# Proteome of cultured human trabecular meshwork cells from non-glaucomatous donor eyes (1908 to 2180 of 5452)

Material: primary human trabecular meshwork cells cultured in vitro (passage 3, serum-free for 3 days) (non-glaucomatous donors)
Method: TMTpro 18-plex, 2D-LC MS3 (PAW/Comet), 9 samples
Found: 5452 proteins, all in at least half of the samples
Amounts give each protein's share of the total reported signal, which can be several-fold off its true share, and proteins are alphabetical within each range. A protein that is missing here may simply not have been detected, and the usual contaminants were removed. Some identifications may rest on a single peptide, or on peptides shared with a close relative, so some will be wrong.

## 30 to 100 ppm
AASS – Alpha-aminoadipic semialdehyde synthase, mitochondrial
ABAT – 4-aminobutyrate aminotransferase, mitochondrial
ABCB7 – Iron-sulfur clusters transporter ABCB7, mitochondrial
ABCF3 – ATP-binding cassette sub-family F member 3
ABR – Active breakpoint cluster region-related protein
AEBP1 – Adipocyte enhancer-binding protein 1
AGPAT3 – 1-acyl-sn-glycerol-3-phosphate acyltransferase gamma
AKR1C1 – Aldo-keto reductase family 1 member C1
ALDH5A1 – Succinate-semialdehyde dehydrogenase, mitochondrial
ANP32E – Acidic leucine-rich nuclear phosphoprotein 32 family member E
ANTXR2 – Anthrax toxin receptor 2
APLP2 – Amyloid beta precursor like protein 2
APOO – MICOS complex subunit MIC26
APRT – Adenine phosphoribosyltransferase
ARFGAP1 – ADP-ribosylation factor GTPase-activating protein 1
ARHGEF1 – Rho guanine nucleotide exchange factor 1
ARHGEF17 – Rho guanine nucleotide exchange factor 17
ARHGEF2 – Rho guanine nucleotide exchange factor 2
ARL8A – ADP-ribosylation factor-like protein 8A
ARMT1 – Damage-control phosphatase ARMT1
ASCC1 – Activating signal cointegrator 1 complex subunit 1
ATP2B1 – Plasma membrane calcium-transporting ATPase 1
ATP6AP1 – V-type proton ATPase subunit S1
ATXN2 – Ataxin-2
BAG6 – Large proline-rich protein BAG6
BLMH – Bleomycin hydrolase
BRIX1 – Ribosome biogenesis protein BRX1 homolog
BZW2 – eIF5-mimic protein 1
C11orf68 – UPF0696 protein C11orf68
C4A – Complement C4-A
CAB39 – Calcium-binding protein 39
CALM1 – Calmodulin-1
CAPN5 – Calpain-5
CAVIN2 – Caveolae-associated protein 2
CBX5 – Chromobox protein homolog 5
CCDC22 – Coiled-coil domain-containing protein 22
CD46 – Membrane cofactor protein
CDC42BPA – Serine/threonine-protein kinase MRCK alpha
CHMP2A – Charged multivesicular body protein 2a
CLDN11 – Claudin-11
CNTN3 – Contactin-3
COG4 – Conserved oligomeric Golgi complex subunit 4
COPE – Coatomer subunit epsilon
COPG2 – Coatomer subunit gamma-2
COPS3 – COP9 signalosome complex subunit 3
COPS6 – COP9 signalosome complex subunit 6
COPS7A – COP9 signalosome complex subunit 7a
CORO6 – Coronin-6
CPOX – Oxygen-dependent coproporphyrinogen-III oxidase, mitochondrial
CRIP2 – Cysteine-rich protein 2
CRK – Adapter molecule crk
CROT – Peroxisomal carnitine O-octanoyltransferase
CSK – Tyrosine-protein kinase CSK
CSNK1A1 – Casein kinase I isoform alpha
CST3 – Cystatin-C
CYC1 – Cytochrome c1, heme protein, mitochondrial
DBNL – Drebrin-like protein
DCAF8 – DDB1- and CUL4-associated factor 8
DCBLD2 – Discoidin, CUB and LCCL domain-containing protein 2
DCTD – Deoxycytidylate deaminase
DDX18 – ATP-dependent RNA helicase DDX18
DDX27 – Probable ATP-dependent RNA helicase DDX27
DDX42 – ATP-dependent RNA helicase DDX42
DOCK1 – Dedicator of cytokinesis protein 1
DOCK10 – Dedicator of cytokinesis protein 10
DRG1 – Developmentally-regulated GTP-binding protein 1
DUSP3 – Dual specificity protein phosphatase 3
EFHD2 – EF-hand domain-containing protein D2
EIF2B3 – Translation initiation factor eIF2B subunit gamma
EIF4E – Eukaryotic translation initiation factor 4E
EIF4E2 – Eukaryotic translation initiation factor 4E type 2
EIF6 – Eukaryotic translation initiation factor 6
EMP3 – Epithelial membrane protein 3
ENDOG – Endonuclease G, mitochondrial
ERH – Enhancer of rudimentary homolog
EXOC6B – Exocyst complex component 6B
FAHD1 – Oxaloacetate tautomerase FAHD1, mitochondrial
FAHD2A – Oxaloacetate tautomerase FAHD2A, mitochondrial
FBLIM1 – Filamin-binding LIM protein 1
FDPS – Farnesyl pyrophosphate synthase
FHIP2A – FHF complex subunit HOOK interacting protein 2A
FKBP14 – Peptidyl-prolyl cis-trans isomerase FKBP14
FKBP15 – FK506-binding protein 15
GAPVD1 – GTPase-activating protein and VPS9 domain-containing protein 1
GCDH – Glutaryl-CoA dehydrogenase, mitochondrial
GCLM – Glutamate--cysteine ligase regulatory subunit
GFM2 – Ribosome-releasing factor 2, mitochondrial
GMFB – Glia maturation factor beta
GNAI3 – Guanine nucleotide-binding protein G(i) subunit alpha-3
GOSR2 – Golgi SNAP receptor complex member 2
GPX7 – Glutathione peroxidase 7
H1-3 – Histone H1.3
HBS1L – HBS1-like protein
HDGFL2 – Hepatoma-derived growth factor-related protein 2
HEATR1 – HEAT repeat-containing protein 1
HMGB2 – High mobility group protein B2
HMGN1 – Non-histone chromosomal protein HMG-14
IDH3G – Isocitrate dehydrogenase [NAD] subunit gamma, mitochondrial
IGFBP5 – Insulin-like growth factor-binding protein 5
IL13RA2 – Interleukin-13 receptor subunit alpha-2
INPPL1 – Phosphatidylinositol 3,4,5-trisphosphate 5-phosphatase 2
IPO9 – Importin-9
ISCU – Iron-sulfur cluster assembly enzyme ISCU
ISG15 – Ubiquitin-like protein ISG15
ISYNA1 – Inositol-3-phosphate synthase 1
JCHAIN – Immunoglobulin J chain
KGD4 – Alpha-ketoglutarate dehydrogenase component 4
LAMTOR3 – Ragulator complex protein LAMTOR3
LEMD3 – Inner nuclear membrane protein Man1
LIMS2 – LIM and senescent cell antigen-like-containing domain protein 2
LMAN2L – VIP36-like protein
LRRC40 – Leucine-rich repeat-containing protein 40
LYN – Tyrosine-protein kinase Lyn
MACROH2A2 – Core histone macro-H2A.2
MAN1B1 – Endoplasmic reticulum mannosyl-oligosaccharide 1,2-alpha-mannosidase
MAP1LC3B2 – Microtubule-associated protein 1 light chain 3 beta 2
MAP2K1 – Dual specificity mitogen-activated protein kinase kinase 1
MAP4K4 – Mitogen-activated protein kinase kinase kinase kinase 4
MAP4K5 – Mitogen-activated protein kinase kinase kinase kinase 5
MAT2A – S-adenosylmethionine synthase isoform type-2
MECR – Enoyl-[acyl-carrier-protein] reductase, mitochondrial
MMAB – Corrinoid adenosyltransferase MMAB
MMS19 – MMS19 nucleotide excision repair protein homolog
MOB1B – MOB kinase activator 1B
MOV10 – Helicase MOV-10
MPP7 – MAGUK p55 subfamily member 7
MRPL20 – Large ribosomal subunit protein bL20m
MRPL27 – Large ribosomal subunit protein bL27m
MRPL43 – Large ribosomal subunit protein mL43
MRPS18A – Large ribosomal subunit protein mL66
MRPS31 – Small ribosomal subunit protein mS31
MRPS35 – Small ribosomal subunit protein mS35
MTREX – Exosome RNA helicase MTR4
NCAPG – Condensin complex subunit 3
NDUFA11 – NADH dehydrogenase [ubiquinone] 1 alpha subcomplex subunit 11
NDUFA5 – NADH dehydrogenase [ubiquinone] 1 alpha subcomplex subunit 5
NDUFS4 – NADH dehydrogenase [ubiquinone] iron-sulfur protein 4, mitochondrial
NDUFS6 – NADH dehydrogenase [ubiquinone] iron-sulfur protein 6, mitochondrial
NEDD8 – Ubiquitin-like protein NEDD8
NEK9 – Serine/threonine-protein kinase Nek9
NF1 – Neurofibromin
NHERF1 – Na(+)/H(+) exchange regulatory cofactor NHE-RF1
NHERF2 – Na(+)/H(+) exchange regulatory cofactor NHE-RF2
NID1 – Nidogen-1
NIFK – MKI67 FHA domain-interacting nucleolar phosphoprotein
NME3 – Nucleoside diphosphate kinase 3
NOL9 – Polynucleotide 5'-hydroxyl-kinase NOL9
NOLC1 – Nucleolar and coiled-body phosphoprotein 1
NOTCH2 – Neurogenic locus notch homolog protein 2
NPR3 – Atrial natriuretic peptide receptor 3
NT5DC2 – 5'-nucleotidase domain-containing protein 2
NUP107 – Nuclear pore complex protein Nup107
NUP37 – Nucleoporin Nup37
NUP88 – Nuclear pore complex protein Nup88
OCRL – Inositol polyphosphate 5-phosphatase OCRL
OS9 – Protein OS-9
OSTM1 – Osteopetrosis-associated transmembrane protein 1
P4HA2 – Prolyl 4-hydroxylase subunit alpha-2
PARP14 – Protein mono-ADP-ribosyltransferase PARP14
PCCA – Propionyl-CoA carboxylase alpha chain, mitochondrial
PCM1 – Pericentriolar material 1 protein
PCNA – Proliferating cell nuclear antigen
PCYT1A – Choline-phosphate cytidylyltransferase A
PDLIM1 – PDZ and LIM domain protein 1
PEX11B – Peroxisomal membrane protein 11B
PI4KA – Phosphatidylinositol 4-kinase alpha
PIP4P1 – Type 1 phosphatidylinositol 4,5-bisphosphate 4-phosphatase
PITPNB – Phosphatidylinositol transfer protein beta isoform
PKN1 – Serine/threonine-protein kinase N1
PKN2 – Serine/threonine-protein kinase N2
PLA2G4A – Cytosolic phospholipase A2
PLCH1 – 1-phosphatidylinositol 4,5-bisphosphate phosphodiesterase eta-1
PML – Protein PML
PNN – Pinin
POLDIP2 – Polymerase delta-interacting protein 2
PPCS – Phosphopantothenate--cysteine ligase
PPIL1 – Peptidyl-prolyl cis-trans isomerase-like 1
PPP2R2A – Serine/threonine-protein phosphatase 2A 55 kDa regulatory subunit B alpha isoform
PPP5C – Serine/threonine-protein phosphatase 5
PPT1 – Palmitoyl-protein thioesterase 1
PRPS1 – Ribose-phosphate pyrophosphokinase 1
PSMD9 – 26S proteasome non-ATPase regulatory subunit 9
PSME3 – Proteasome activator complex subunit 3
PTGFRN – Prostaglandin F2 receptor negative regulator
PTGIS – Prostacyclin synthase
PTK2 – Focal adhesion kinase 1
PTPA – Serine/threonine-protein phosphatase 2A activator
PTPN23 – Tyrosine-protein phosphatase non-receptor type 23
PTPRK – Receptor-type tyrosine-protein phosphatase kappa
PTPRS – Receptor-type tyrosine-protein phosphatase S
PYCR1 – Pyrroline-5-carboxylate reductase 1, mitochondrial
PYM1 – Partner of Y14 and mago
RAB11FIP5 – Rab11 family-interacting protein 5
RAB35 – Ras-related protein Rab-35
RAB5A – Ras-related protein Rab-5A
RAB8B – Ras-related protein Rab-8B
RABL3 – Rab-like protein 3
RACGAP1 – Rac GTPase-activating protein 1
RALB – Ras-related protein Ral-B
RAP1A – Ras-related protein Rap-1A
RASA1 – Ras GTPase-activating protein 1
RBM12 – RNA-binding protein 12
RBM8A – RNA-binding protein 8A
RCC1 – Regulator of chromosome condensation
RCN2 – Reticulocalbin-2
RDH14 – Retinol dehydrogenase 14
RHOC – Rho-related GTP-binding protein RhoC
RNPS1 – RNA-binding protein with serine-rich domain 1
RRS1 – Ribosome biogenesis regulatory protein homolog
RTN4IP1 – NAD(P)H oxidoreductase RTN4IP1, mitochondrial
SAFB2 – Scaffold attachment factor B2
SCIN – Scinderin
SDF4 – 45 kDa calcium-binding protein
SEC16A – Protein transport protein Sec16A
SEC24A – Protein transport protein Sec24A
SEH1L – Nucleoporin SEH1
SEPTIN11 – Septin-11
SERPINE2 – Glia-derived nexin
SF3A2 – Splicing factor 3A subunit 2
SGPL1 – Sphingosine-1-phosphate lyase 1
SH3BGRL – Adapter SH3BGRL
SKIC8 – Superkiller complex protein 8
SLC44A1 – Choline transporter-like protein 1
SLFN5 – Schlafen family member 5
SMTN – Smoothelin
SNW1 – SNW domain-containing protein 1
SPTLC2 – Serine palmitoyltransferase 2
SRI – Sorcin
SRP19 – Signal recognition particle 19 kDa protein
SRRM2 – Serine/arginine repetitive matrix protein 2
SRSF11 – Serine/arginine-rich splicing factor 11
SRSF2 – Serine/arginine-rich splicing factor 2
SRSF7 – Serine/arginine-rich splicing factor 7
SRSF9 – Serine/arginine-rich splicing factor 9
STAT2 – Signal transducer and activator of transcription 2
STX4 – Syntaxin-4
SWAP70 – Switch-associated protein 70
TBL1XR1 – F-box-like/WD repeat-containing protein TBL1XR1
TEX10 – Testis-expressed protein 10
TGOLN2 – Trans-Golgi network integral membrane protein 2
TIMP1 – Metalloproteinase inhibitor 1
TMED4 – Transmembrane emp24 domain-containing protein 4
TMEM14C – Transmembrane protein 14C
TMEM245 – Transmembrane protein 245
TMEM47 – Transmembrane protein 47
TMX4 – Thioredoxin-related transmembrane protein 4
TOLLIP – Toll-interacting protein
TOM1L2 – TOM1-like protein 2
TOR1A – Torsin-1A
TOR1B – Torsin-1B
TOR4A – Torsin-4A
TPD52L1 – Tumor protein D53
TRIP11 – Thyroid receptor-interacting protein 11
TRIP12 – E3 ubiquitin-protein ligase TRIP12
TSG101 – Tumor susceptibility gene 101 protein
TTYH3 – Protein tweety homolog 3
TXLNA – Alpha-taxilin
U2AF1 – Splicing factor U2AF 35 kDa subunit
UBXN4 – UBX domain-containing protein 4
UNC45A – Protein unc-45 homolog A
USP10 – Ubiquitin carboxyl-terminal hydrolase 10
VAMP7 – Vesicle-associated membrane protein 7
VPS45 – Vacuolar protein sorting-associated protein 45
VWA5A – von Willebrand factor A domain-containing protein 5A
WDR12 – Ribosome biogenesis protein WDR12
WDR18 – WD repeat-containing protein 18
WDR5 – WD repeat-containing protein 5
WDR82 – WD repeat-containing protein 82
WLS – Protein wntless homolog
YBX1 – Y-box-binding protein 1
YLPM1 – YLP motif-containing protein 1
ZFPL1 – Zinc finger protein-like 1
ZW10 – Centromere/kinetochore protein zw10 homolog